## HINFP (Histone H4 transcription factor), Homo sapiens

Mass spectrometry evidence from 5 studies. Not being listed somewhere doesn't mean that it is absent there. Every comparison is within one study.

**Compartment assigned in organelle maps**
• nucleus | NCI-H1568 cells, NCI-H2009 cells

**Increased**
• MLN4924 (2 µM, 24 h) vs DMSO [human HEK293T cells]: quantified only in MLN4924 24 h (n=3)

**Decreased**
• day 1 vs day 0 of neuronal differentiation [H9 human embryonic stem cells differentiating into induced neurons by NGN2 induction]: 1.3× (n=2)
• day 2 vs day 0 of neuronal differentiation [H9 human embryonic stem cells differentiating into induced neurons by NGN2 induction]: 1.4× (n=2)
• day 6 vs day 0 of neuronal differentiation [H9 human embryonic stem cells differentiating into induced neurons by NGN2 induction]: 1.4× (n=2)
• day 10 vs day 0 of neuronal differentiation [H9 human embryonic stem cells differentiating into induced neurons by NGN2 induction]: 1.3× (n=2)

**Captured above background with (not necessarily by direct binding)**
• wild-type consensus motif bait vs mutated consensus motif bait [DNA-bait pull-downs from extracts of human acute leukemia cells]: quantified only in consensus wild-type (n=4)

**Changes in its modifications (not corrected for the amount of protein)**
• S398 phosphorylation (Q9BQA5): 10% serum (10 min) vs untreated [human DLD-1 cells]: 9.7× higher (n=4)
• S398 phosphorylation (Q9BQA5): 10% serum (10 min) vs untreated [human HaCaT cells]: 5.8× higher (n=4)